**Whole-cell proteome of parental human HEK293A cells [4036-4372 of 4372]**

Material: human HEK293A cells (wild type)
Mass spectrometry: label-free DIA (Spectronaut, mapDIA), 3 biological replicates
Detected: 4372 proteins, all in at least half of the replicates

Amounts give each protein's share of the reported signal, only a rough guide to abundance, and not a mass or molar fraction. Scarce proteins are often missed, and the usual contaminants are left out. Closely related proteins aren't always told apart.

4036. TTL, Tubulin--tyrosine ligase — 9.3 ppm
4037. TNFAIP2, Tumor necrosis factor alpha-induced protein 2 — 9.3 ppm
4038. IKBKB, Inhibitor of nuclear factor kappa-B kinase subunit beta — 9.3 ppm
4039. TAP1, Antigen peptide transporter 1 — 9.3 ppm
4040. TUT4, Terminal uridylyltransferase 4 — 9.3 ppm
4041. MYO10, Unconventional myosin-X — 9.3 ppm
4042. OSGEPL1, tRNA N6-adenosine threonylcarbamoyltransferase, mitochondrial — 9.3 ppm
4043. PAN2, PAN2-PAN3 deadenylation complex catalytic subunit PAN2 — 9.3 ppm
4044. PEDS1, Plasmanylethanolamine desaturase 1 — 9.3 ppm
4045. SMC6, Structural maintenance of chromosomes protein 6 — 9.2 ppm
4046. MLST8, Target of rapamycin complex subunit LST8 — 9.2 ppm
4047. RCC1L, RCC1-like G exchanging factor-like protein — 9.2 ppm
4048. PCNT, Pericentrin — 9.2 ppm
4049. MYO1E, Unconventional myosin-Ie — 9.2 ppm
4050. ELOA, Elongin-A — 9.1 ppm
4051. ADGRE5, Adhesion G protein-coupled receptor E5 — 9.1 ppm
4052. HYCC1, Hyccin — 9.1 ppm
4053. SLC4A1AP, Kanadaptin — 9.1 ppm
4054. CUL7, Cullin-7 — 9.1 ppm, seen in 2 of 3
4055. DYM, Dymeclin — 9.1 ppm
4056. ESPL1, Separin — 9.1 ppm
4057. WDR75, WD repeat-containing protein 75 — 9 ppm
4058. PITPNA, Phosphatidylinositol transfer protein alpha isoform — 9 ppm
4059. HECA, Headcase protein homolog — 9 ppm
4060. POGLUT1, Protein O-glucosyltransferase 1 — 9 ppm
4061. IFT140, Intraflagellar transport protein 140 homolog — 9 ppm
4062. RRN3, RNA polymerase I-specific transcription initiation factor RRN3 — 9 ppm
4063. CISD1, CDGSH iron-sulfur domain-containing protein 1 — 8.9 ppm
4064. RRS1, Ribosome biogenesis regulatory protein homolog — 8.9 ppm
4065. FAM114A1, Protein NOXP20 — 8.9 ppm, seen in 2 of 3
4066. POLRMT, DNA-directed RNA polymerase, mitochondrial — 8.9 ppm
4067. FOCAD, Focadhesin — 8.9 ppm
4068. DFFB, DNA fragmentation factor subunit beta — 8.9 ppm
4069. GGPS1, Geranylgeranyl pyrophosphate synthase — 8.8 ppm
4070. PTPN13, Tyrosine-protein phosphatase non-receptor type 13 — 8.8 ppm
4071. SLC25A19, Mitochondrial thiamine pyrophosphate carrier — 8.8 ppm
4072. INTS5, Integrator complex subunit 5 — 8.7 ppm
4073. SPG7, Mitochondrial inner membrane m-AAA protease component paraplegin — 8.7 ppm, seen in 2 of 3
4074. ZC3HC1, Zinc finger C3HC-type protein 1 — 8.7 ppm
4075. FHIP2B, FHF complex subunit HOOK-interacting protein 2B — 8.7 ppm
4076. CENPB, Major centromere autoantigen B — 8.6 ppm
4077. MANEA, Glycoprotein endo-alpha-1,2-mannosidase — 8.6 ppm
4078. PIBF1, Progesterone-induced-blocking factor 1 — 8.6 ppm
4079. OSTF1, Osteoclast-stimulating factor 1 — 8.6 ppm
4080. TUBGCP6, Gamma-tubulin complex component 6 — 8.6 ppm
4081. SYVN1, E3 ubiquitin-protein ligase synoviolin — 8.6 ppm
4082. UBIAD1, UbiA prenyltransferase domain-containing protein 1 — 8.6 ppm
4083. ARHGEF11, Rho guanine nucleotide exchange factor 11 — 8.6 ppm
4084. TONSL, Tonsoku-like protein — 8.5 ppm
4085. BAZ1A, Bromodomain adjacent to zinc finger domain protein 1A — 8.5 ppm
4086. ASMTL, Probable bifunctional dTTP/UTP pyrophosphatase/methyltransferase protein — 8.5 ppm
4087. GATC, Glutamyl-tRNA(Gln) amidotransferase subunit C, mitochondrial — 8.5 ppm
4088. ACADS, Short-chain specific acyl-CoA dehydrogenase, mitochondrial — 8.5 ppm
4089. NDOR1, NADPH-dependent diflavin oxidoreductase 1 — 8.5 ppm
4090. PIAS1, E3 SUMO-protein ligase PIAS1 — 8.4 ppm
4091. NPTX1, Neuronal pentraxin-1 — 8.4 ppm
4092. MIS12, Protein MIS12 homolog — 8.4 ppm
4093. RMND1, Required for meiotic nuclear division protein 1 homolog — 8.4 ppm
4094. HAUS3, HAUS augmin-like complex subunit 3 — 8.4 ppm
4095. MYO9B, Unconventional myosin-IXb — 8.3 ppm
4096. AKT3, RAC-gamma serine/threonine-protein kinase — 8.3 ppm
4097. UACA, Uveal autoantigen with coiled-coil domains and ankyrin repeats — 8.3 ppm
4098. NTMT1, N-terminal Xaa-Pro-Lys N-methyltransferase 1 — 8.2 ppm
4099. ZC3H11A, Zinc finger CCCH domain-containing protein 11A — 8.2 ppm
4100. CEP41, Centrosomal protein of 41 kDa — 8.2 ppm
4101. C1orf52, UPF0690 protein C1orf52 — 8.1 ppm
4102. SCYL3, Protein-associating with the carboxyl-terminal domain of ezrin — 8.1 ppm
4103. RAPGEF1, Rap guanine nucleotide exchange factor 1 — 8 ppm
4104. PHKG2, Phosphorylase b kinase gamma catalytic chain, liver/testis isoform — 8 ppm
4105. CD55, Complement decay-accelerating factor — 8 ppm
4106. BORCS6, BLOC-1-related complex subunit 6 — 7.9 ppm
4107. SMG7, Nonsense-mediated mRNA decay factor SMG7 — 7.9 ppm
4108. MFSD5, Molybdate-anion transporter — 7.9 ppm
4109. PRUNE1, Exopolyphosphatase PRUNE1 — 7.9 ppm
4110. PNPLA4, Patatin-like phospholipase domain-containing protein 4 — 7.9 ppm
4111. UGT8, 2-hydroxyacylsphingosine 1-beta-galactosyltransferase — 7.9 ppm
4112. BUB1B, Mitotic checkpoint serine/threonine-protein kinase BUB1 beta — 7.8 ppm
4113. ATG7, Ubiquitin-like modifier-activating enzyme ATG7 — 7.8 ppm
4114. GDE1, Glycerophosphodiester phosphodiesterase 1 — 7.8 ppm, seen in 2 of 3
4115. NISCH, Nischarin — 7.8 ppm
4116. GNAI1, Guanine nucleotide-binding protein G(i) subunit alpha-1 — 7.8 ppm
4117. LGMN, Legumain — 7.7 ppm
4118. INTS6, Integrator complex subunit 6 — 7.7 ppm
4119. WASL, Actin nucleation-promoting factor WASL — 7.6 ppm, seen in 2 of 3
4120. CWC25, Pre-mRNA-splicing factor CWC25 homolog — 7.6 ppm
4121. DCAF8, DDB1- and CUL4-associated factor 8 — 7.6 ppm
4122. TAF2, Transcription initiation factor TFIID subunit 2 — 7.6 ppm
4123. OBSL1, Obscurin-like protein 1 — 7.6 ppm
4124. MORF4L1, Mortality factor 4-like protein 1 — 7.6 ppm
4125. SIRT6, NAD-dependent protein deacylase sirtuin-6 — 7.5 ppm
4126. PXMP2, Peroxisomal membrane protein 2 — 7.5 ppm
4127. BCAP29, B-cell receptor-associated protein 29 — 7.5 ppm
4128. ANK2, Ankyrin-2 — 7.5 ppm
4129. CARMIL1, F-actin-uncapping protein LRRC16A — 7.5 ppm
4130. PXK, PX domain-containing protein kinase-like protein — 7.5 ppm
4131. ZDHHC5, Palmitoyltransferase ZDHHC5 — 7.4 ppm, seen in 2 of 3
4132. COX16, Cytochrome c oxidase assembly protein COX16 homolog, mitochondrial — 7.4 ppm
4133. FBXW9, F-box/WD repeat-containing protein 9 — 7.4 ppm
4134. PIAS4, E3 SUMO-protein ligase PIAS4 — 7.4 ppm
4135. DNAJC1, DnaJ homolog subfamily C member 1 — 7.4 ppm
4136. PI4K2B, Phosphatidylinositol 4-kinase type 2-beta — 7.4 ppm
4137. FPGS, Folylpolyglutamate synthase, mitochondrial — 7.4 ppm
4138. UPF2, Regulator of nonsense transcripts 2 — 7.3 ppm
4139. CNNM4, Metal transporter CNNM4 — 7.3 ppm
4140. HOOK2, Protein Hook homolog 2 — 7.3 ppm
4141. INTS9, Integrator complex subunit 9 — 7.3 ppm
4142. PRKCA, Protein kinase C alpha type — 7.2 ppm
4143. ATP13A3, Polyamine-transporting ATPase 13A3 — 7.2 ppm
4144. ITPR2, Inositol 1,4,5-trisphosphate-gated calcium channel ITPR2 — 7.1 ppm
4145. DERPC, Decreased expression in renal and prostate cancer protein — 7.1 ppm
4146. IGSF3, Immunoglobulin superfamily member 3 — 7 ppm
4147. MAU2, MAU2 chromatid cohesion factor homolog — 7 ppm
4148. REEP6, Receptor expression-enhancing protein 6 — 7 ppm
4149. PDP1, [Pyruvate dehydrogenase [acetyl-transferring]]-phosphatase 1, mitochondrial — 6.9 ppm
4150. CCDC51, Mitochondrial potassium channel — 6.9 ppm, seen in 2 of 3
4151. TRIM47, E3 ubiquitin-protein ligase TRIM47 — 6.9 ppm, seen in 2 of 3
4152. KDM3A, Lysine-specific demethylase 3A — 6.8 ppm
4153. THADA, tRNA (32-2'-O)-methyltransferase regulator THADA — 6.8 ppm
4154. TOPBP1, DNA topoisomerase 2-binding protein 1 — 6.8 ppm
4155. MTRF1L, Peptide chain release factor 1-like, mitochondrial — 6.8 ppm
4156. ERAP2, Endoplasmic reticulum aminopeptidase 2 — 6.8 ppm
4157. YBEY, Endoribonuclease YbeY — 6.8 ppm, seen in 2 of 3
4158. AGTPBP1, Cytosolic carboxypeptidase 1 — 6.8 ppm
4159. KIN, DNA/RNA-binding protein KIN17 — 6.8 ppm
4160. FIGNL1, Fidgetin-like protein 1 — 6.7 ppm
4161. ELP4, Elongator complex protein 4 — 6.7 ppm
4162. ACY1, Aminoacylase-1 — 6.7 ppm, seen in 2 of 3
4163. SRBD1, S1 RNA-binding domain-containing protein 1 — 6.7 ppm
4164. SNX24, Sorting nexin-24 — 6.7 ppm
4165. DNAJC13, DnaJ homolog subfamily C member 13 — 6.7 ppm
4166. OSBPL10, Oxysterol-binding protein-related protein 10 — 6.7 ppm, seen in 2 of 3
4167. MKLN1, Muskelin — 6.7 ppm
4168. PROCR, Endothelial protein C receptor — 6.6 ppm, seen in 2 of 3
4169. SCAP, Sterol regulatory element-binding protein cleavage-activating protein — 6.6 ppm
4170. RTL8C, Retrotransposon Gag-like protein 8C — 6.6 ppm
4171. PPM1H, Protein phosphatase 1H — 6.6 ppm
4172. VPS41, Vacuolar protein sorting-associated protein 41 homolog — 6.6 ppm
4173. KCTD9, BTB/POZ domain-containing protein KCTD9 — 6.5 ppm
4174. LAMTOR2, Ragulator complex protein LAMTOR2 — 6.5 ppm, seen in 2 of 3
4175. GINS1, DNA replication complex GINS protein PSF1 — 6.4 ppm
4176. MAGI3, Membrane-associated guanylate kinase, WW and PDZ domain-containing protein 3 — 6.4 ppm
4177. ATG4C, Cysteine protease ATG4C — 6.4 ppm
4178. KHDC4, KH homology domain-containing protein 4 — 6.4 ppm
4179. CERS1, Ceramide synthase 1 — 6.4 ppm
4180. HMG20A, High mobility group protein 20A — 6.3 ppm
4181. PPAN, Suppressor of SWI4 1 homolog — 6.3 ppm, seen in 2 of 3
4182. DUS2, tRNA-dihydrouridine(20) synthase [NAD(P)+]-like — 6.3 ppm
4183. ESRP2, Epithelial splicing regulatory protein 2 — 6.2 ppm
4184. SCAF1, Splicing factor, arginine/serine-rich 19 — 6.2 ppm
4185. CDK5RAP1, Mitochondrial tRNA methylthiotransferase CDK5RAP1 — 6.2 ppm
4186. DGAT1, Diacylglycerol O-acyltransferase 1 — 6.2 ppm
4187. PCYOX1L, Prenylcysteine oxidase 1-like — 6.2 ppm
4188. VIRMA, Protein virilizer homolog — 6.2 ppm
4189. UBR1, E3 ubiquitin-protein ligase UBR1 — 6.2 ppm
4190. DUS1L, tRNA-dihydrouridine(16/17) synthase [NAD(P)(+)]-like — 6.1 ppm
4191. SLC25A33, Solute carrier family 25 member 33 — 6.1 ppm
4192. ARNT, Aryl hydrocarbon receptor nuclear translocator — 6 ppm
4193. ZNF787, Zinc finger protein 787 — 6 ppm
4194. UTP15, U3 small nucleolar RNA-associated protein 15 homolog — 6 ppm
4195. SPAG5, Sperm-associated antigen 5 — 6 ppm
4196. PPP4R1, Serine/threonine-protein phosphatase 4 regulatory subunit 1 — 6 ppm
4197. PGGT1B, Geranylgeranyl transferase type-1 subunit beta — 6 ppm, seen in 2 of 3
4198. ZNF768, Zinc finger protein 768 — 6 ppm
4199. OGFOD1, Prolyl 3-hydroxylase OGFOD1 — 5.9 ppm
4200. AMBRA1, Activating molecule in BECN1-regulated autophagy protein 1 — 5.8 ppm
4201. RANBP10, Ran-binding protein 10 — 5.8 ppm
4202. CCDC127, Coiled-coil domain-containing protein 127 — 5.8 ppm
4203. SLC12A9, Solute carrier family 12 member 9 — 5.8 ppm
4204. MTERF4, Transcription termination factor 4, mitochondrial — 5.7 ppm, seen in 2 of 3
4205. ITGA3, Integrin alpha-3 — 5.6 ppm
4206. CEMIP2, Cell surface hyaluronidase CEMIP2 — 5.6 ppm
4207. URB1, Nucleolar pre-ribosomal-associated protein 1 — 5.6 ppm
4208. SMUG1, Single-strand selective monofunctional uracil DNA glycosylase — 5.6 ppm
4209. SBF1, Myotubularin-related protein 5 — 5.5 ppm
4210. RTN4IP1, NAD(P)H oxidoreductase RTN4IP1, mitochondrial — 5.5 ppm
4211. MAP3K4, Mitogen-activated protein kinase kinase kinase 4 — 5.5 ppm
4212. TIMM29, Mitochondrial import inner membrane translocase subunit Tim29 — 5.5 ppm
4213. IGSF8, Immunoglobulin superfamily member 8 — 5.4 ppm, seen in 2 of 3
4214. IMP4, U3 small nucleolar ribonucleoprotein protein IMP4 — 5.4 ppm
4215. RAMAC, RNA guanine-N7 methyltransferase activating subunit — 5.4 ppm
4216. INTS1, Integrator complex subunit 1 — 5.3 ppm, seen in 2 of 3
4217. ZNF483, Zinc finger protein 483 — 5.3 ppm
4218. TOP3B, DNA topoisomerase 3-beta-1 — 5.2 ppm
4219. EMSY, BRCA2-interacting transcriptional repressor EMSY — 5.2 ppm
4220. MRTFB, Myocardin-related transcription factor B — 5.2 ppm
4221. BBS7, BBSome complex member BBS7 — 5.2 ppm
4222. ATF2, Cyclic AMP-dependent transcription factor ATF-2 — 5.2 ppm
4223. FARS2, Phenylalanine--tRNA ligase, mitochondrial — 5.2 ppm
4224. ATRIP, ATR-interacting protein — 5.2 ppm, seen in 2 of 3
4225. DCAF13, DDB1- and CUL4-associated factor 13 — 5.1 ppm, seen in 2 of 3
4226. ACSS1, Acetyl-coenzyme A synthetase 2-like, mitochondrial — 5.1 ppm, seen in 2 of 3
4227. RIPOR1, Rho family-interacting cell polarization regulator 1 — 5.1 ppm
4228. USP28, Ubiquitin carboxyl-terminal hydrolase 28 — 5.1 ppm
4229. RAD54L2, Helicase ARIP4 — 5.1 ppm
4230. MAP7D3, MAP7 domain-containing protein 3 — 5 ppm
4231. NOTCH2, Neurogenic locus notch homolog protein 2 — 5 ppm
4232. DSN1, Kinetochore-associated protein DSN1 homolog — 4.9 ppm
4233. ARFGEF3, Brefeldin A-inhibited guanine nucleotide-exchange protein 3 — 4.9 ppm
4234. KCTD15, BTB/POZ domain-containing protein KCTD15 — 4.9 ppm
4235. RETREG2, Reticulophagy regulator 2 — 4.8 ppm, seen in 2 of 3
4236. PUS7L, Pseudouridylate synthase PUS7L — 4.8 ppm
4237. RBSN, Rabenosyn-5 — 4.8 ppm
4238. MAPKAP1, Target of rapamycin complex 2 subunit MAPKAP1 — 4.7 ppm
4239. VPS53, Vacuolar protein sorting-associated protein 53 homolog — 4.7 ppm
4240. CHAMP1, Chromosome alignment-maintaining phosphoprotein 1 — 4.7 ppm
4241. RAB33B, Ras-related protein Rab-33B — 4.7 ppm
4242. RTTN, Rotatin — 4.7 ppm
4243. NRDE2, Nuclear exosome regulator NRDE2 — 4.7 ppm
4244. STK25, Serine/threonine-protein kinase 25 — 4.7 ppm
4245. RALGAPA1, Ral GTPase-activating protein subunit alpha-1 — 4.6 ppm, seen in 2 of 3
4246. PALS1, Protein PALS1 — 4.6 ppm
4247. CENPI, Centromere protein I — 4.6 ppm
4248. ATF7, Cyclic AMP-dependent transcription factor ATF-7 — 4.6 ppm, seen in 2 of 3
4249. TYW3, tRNA wybutosine-synthesizing protein 3 homolog — 4.6 ppm
4250. PLXNA1, Plexin-A1 — 4.6 ppm
4251. NSUN6, tRNA (cytosine(72)-C(5))-methyltransferase NSUN6 — 4.5 ppm
4252. ACBD5, Acyl-CoA-binding domain-containing protein 5 — 4.5 ppm
4253. CDS1, Phosphatidate cytidylyltransferase 1 — 4.5 ppm
4254. COMMD10, COMM domain-containing protein 10 — 4.5 ppm
4255. EPHX2, Bifunctional epoxide hydrolase 2 — 4.4 ppm, seen in 2 of 3
4256. CENPH, Centromere protein H — 4.4 ppm
4257. TANGO6, Transport and Golgi organization protein 6 homolog — 4.4 ppm
4258. PSRC1, Proline/serine-rich coiled-coil protein 1 — 4.4 ppm, seen in 2 of 3
4259. DCP2, m7GpppN-mRNA hydrolase — 4.4 ppm
4260. INTS4, Integrator complex subunit 4 — 4.4 ppm
4261. P3H4, Endoplasmic reticulum protein SC65 — 4.4 ppm
4262. CMTM4, CKLF-like MARVEL transmembrane domain-containing protein 4 — 4.4 ppm, seen in 2 of 3
4263. CENPF, Centromere protein F — 4.4 ppm
4264. ZC3H18, Zinc finger CCCH domain-containing protein 18 — 4.4 ppm
4265. ABCB6, ATP-binding cassette sub-family B member 6 — 4.4 ppm
4266. ENTR1, Endosome-associated-trafficking regulator 1 — 4.3 ppm
4267. RAD51AP1, RAD51-associated protein 1 — 4.3 ppm, seen in 2 of 3
4268. FOXRED1, FAD-dependent oxidoreductase domain-containing protein 1 — 4.3 ppm
4269. XYLB, Xylulose kinase — 4.2 ppm, seen in 2 of 3
4270. TWSG1, Twisted gastrulation protein homolog 1 — 4.2 ppm, seen in 2 of 3
4271. PMS1, PMS1 protein homolog 1 — 4.2 ppm
4272. MORC3, MORC family CW-type zinc finger protein 3 — 4.2 ppm
4273. RAPGEF6, Rap guanine nucleotide exchange factor 6 — 4.1 ppm
4274. ABHD6, Monoacylglycerol lipase ABHD6 — 4.1 ppm
4275. INTS8, Integrator complex subunit 8 — 4.1 ppm
4276. WDR47, WD repeat-containing protein 47 — 4.1 ppm
4277. RABGAP1L, Rab GTPase-activating protein 1-like — 4.1 ppm, seen in 2 of 3
4278. RB1CC1, RB1-inducible coiled-coil protein 1 — 4.1 ppm
4279. RB1, Retinoblastoma-associated protein — 4.1 ppm
4280. SMG9, Nonsense-mediated mRNA decay factor SMG9 — 4.1 ppm, seen in 2 of 3
4281. SEC24D, Protein transport protein Sec24D — 4.1 ppm, seen in 2 of 3
4282. CCNK, Cyclin-K — 4.1 ppm
4283. CEP350, Centrosome-associated protein 350 — 4 ppm
4284. SQLE, Squalene monooxygenase — 4 ppm, seen in 2 of 3
4285. MAN2A1, Alpha-mannosidase 2 — 4 ppm, seen in 2 of 3
4286. APP, Amyloid-beta precursor protein — 4 ppm
4287. SKA2, Spindle and kinetochore-associated protein 2 — 3.9 ppm, seen in 2 of 3
4288. FBXL12, F-box/LRR-repeat protein 12 — 3.9 ppm
4289. NOP53, Ribosome biogenesis protein NOP53 — 3.9 ppm, seen in 2 of 3
4290. UGGT2, UDP-glucose:glycoprotein glucosyltransferase 2 — 3.9 ppm
4291. DROSHA, Ribonuclease 3 — 3.9 ppm
4292. TAOK2, Serine/threonine-protein kinase TAO2 — 3.8 ppm
4293. EML2, Echinoderm microtubule-associated protein-like 2 — 3.8 ppm, seen in 2 of 3
4294. CAMKK1, Calcium/calmodulin-dependent protein kinase kinase 1 — 3.7 ppm
4295. ENPP1, Ectonucleotide pyrophosphatase/phosphodiesterase family member 1 — 3.7 ppm
4296. ANKZF1, tRNA endonuclease ANKZF1 — 3.6 ppm, seen in 2 of 3
4297. BPHL, Serine hydrolase BPHL — 3.6 ppm, seen in 2 of 3
4298. ACTR6, Actin-related protein 6 — 3.5 ppm
4299. AP3S2, AP-3 complex subunit sigma-2 — 3.5 ppm, seen in 2 of 3
4300. RASAL2, Ras GTPase-activating protein nGAP — 3.5 ppm, seen in 2 of 3
4301. GPAM, Glycerol-3-phosphate acyltransferase 1, mitochondrial — 3.5 ppm
4302. KIF1B, Kinesin-like protein KIF1B — 3.4 ppm, seen in 2 of 3
4303. PVR, Poliovirus receptor — 3.4 ppm
4304. RTN2, Reticulon-2 — 3.3 ppm, seen in 2 of 3
4305. TTC39A, Tetratricopeptide repeat protein 39A — 3.3 ppm
4306. COA1, Cytochrome c oxidase assembly factor 1 homolog — 3.3 ppm, seen in 2 of 3
4307. RDH10, Retinol dehydrogenase 10 — 3.3 ppm
4308. CYP20A1, Cytochrome P450 20A1 — 3.2 ppm
4309. TRIM32, E3 ubiquitin-protein ligase TRIM32 — 3.2 ppm
4310. CXXC1, CXXC-type zinc finger protein 1 — 3.2 ppm
4311. KBTBD6, Kelch repeat and BTB domain-containing protein 6 — 3.1 ppm
4312. SALL2, Sal-like protein 2 — 3.1 ppm
4313. DDX59, Probable ATP-dependent RNA helicase DDX59 — 3 ppm
4314. ATAD3B, ATPase family AAA domain-containing protein 3B — 3 ppm
4315. ARG2, Arginase-2, mitochondrial — 3 ppm, seen in 2 of 3
4316. CRYL1, Lambda-crystallin homolog — 2.9 ppm, seen in 2 of 3
4317. PTER, N-acetyltaurine hydrolase — 2.9 ppm
4318. THOC7, THO complex subunit 7 — 2.9 ppm
4319. TRAPPC8, Trafficking protein particle complex subunit 8 — 2.8 ppm
4320. INPP5K, Inositol polyphosphate 5-phosphatase K — 2.8 ppm
4321. WRAP73, WD repeat-containing protein WRAP73 — 2.8 ppm
4322. HMMR, Hyaluronan mediated motility receptor — 2.7 ppm
4323. NRP1, Neuropilin-1 — 2.7 ppm
4324. KAT2A, Histone acetyltransferase KAT2A — 2.7 ppm
4325. VANGL1, Vang-like protein 1 — 2.7 ppm
4326. HPS3, BLOC-2 complex member HPS3 — 2.7 ppm
4327. SLC4A7, Sodium bicarbonate cotransporter 3 — 2.6 ppm
4328. SLC39A10, Zinc transporter ZIP10 — 2.6 ppm, seen in 2 of 3
4329. ATM, Serine-protein kinase ATM — 2.6 ppm
4330. CYB5R4, Cytochrome b5 reductase 4 — 2.6 ppm, seen in 2 of 3
4331. UBR2, E3 ubiquitin-protein ligase UBR2 — 2.6 ppm
4332. PLCG2, 1-phosphatidylinositol 4,5-bisphosphate phosphodiesterase gamma-2 — 2.5 ppm, seen in 2 of 3
4333. PIGO, GPI ethanolamine phosphate transferase 3, catalytic subunit — 2.5 ppm, seen in 2 of 3
4334. KIDINS220, Kinase D-interacting substrate of 220 kDa — 2.5 ppm
4335. FANCA, Fanconi anemia group A protein — 2.5 ppm
4336. MADD, MAP kinase-activating death domain protein — 2.5 ppm, seen in 2 of 3
4337. RMND5A, E3 ubiquitin-protein transferase RMND5A — 2.3 ppm, seen in 2 of 3
4338. CPE, Carboxypeptidase E — 2.3 ppm
4339. NES, Nestin — 2.3 ppm, seen in 2 of 3
4340. ITGA6, Integrin alpha-6 — 2.3 ppm, seen in 2 of 3
4341. POLR2I, DNA-directed RNA polymerase II subunit RPB9 — 2.2 ppm, seen in 2 of 3
4342. MARF1, Meiosis regulator and mRNA stability factor 1 — 2.2 ppm
4343. TANC1, Protein TANC1 — 2.2 ppm
4344. RHOBTB3, Rho-related BTB domain-containing protein 3 — 2.2 ppm, seen in 2 of 3
4345. PFKFB3, 6-phosphofructo-2-kinase/fructose-2,6-bisphosphatase 3 — 2.1 ppm
4346. ZNF574, Zinc finger protein 574 — 2 ppm, seen in 2 of 3
4347. TRPC4AP, Short transient receptor potential channel 4-associated protein — 2 ppm, seen in 2 of 3
4348. PCDH7, Protocadherin-7 — 1.9 ppm
4349. NOTCH3, Neurogenic locus notch homolog protein 3 — 1.9 ppm
4350. RRP9, U3 small nucleolar RNA-interacting protein 2 — 1.9 ppm, seen in 2 of 3
4351. CLIP1, CAP-Gly domain-containing linker protein 1 — 1.9 ppm
4352. STXBP2, Syntaxin-binding protein 2 — 1.8 ppm, seen in 2 of 3
4353. D2HGDH, D-2-hydroxyglutarate dehydrogenase, mitochondrial — 1.8 ppm
4354. TUBGCP5, Gamma-tubulin complex component 5 — 1.8 ppm
4355. CHD3, Chromodomain-helicase-DNA-binding protein 3 — 1.7 ppm
4356. PMS2, Mismatch repair endonuclease PMS2 — 1.7 ppm
4357. CHDH, Choline dehydrogenase, mitochondrial — 1.7 ppm, seen in 2 of 3
4358. QRSL1, Glutamyl-tRNA(Gln) amidotransferase subunit A, mitochondrial — 1.5 ppm, seen in 2 of 3
4359. DTNBP1, Dysbindin — 1.4 ppm
4360. SMIM13, Small integral membrane protein 13 — 1.3 ppm, seen in 2 of 3
4361. MIOS, GATOR2 complex protein MIOS — 1.3 ppm
4362. CDCA5, Sororin — 1.3 ppm
4363. RFX1, MHC class II regulatory factor RFX1 — 1.3 ppm
4364. NSMCE2, E3 SUMO-protein ligase NSE2 — 1.1 ppm, seen in 2 of 3
4365. TDP2, Tyrosyl-DNA phosphodiesterase 2 — 1 ppm, seen in 2 of 3
4366. ATP8A1, Phospholipid-transporting ATPase IA — 0.86 ppm
4367. IBTK, Inhibitor of Bruton tyrosine kinase — 0.84 ppm
4368. LATS1, Serine/threonine-protein kinase LATS1 — 0.59 ppm, seen in 2 of 3
4369. MAN1A1, Mannosyl-oligosaccharide 1,2-alpha-mannosidase IA — 0.5 ppm, seen in 2 of 3
4370. GUSB, Beta-glucuronidase — 0.5 ppm, seen in 2 of 3
4371. VPS13A, Intermembrane lipid transfer protein VPS13A — 0.42 ppm, seen in 2 of 3
4372. SMG5, Nonsense-mediated mRNA decay factor SMG5 — 0.41 ppm, seen in 2 of 3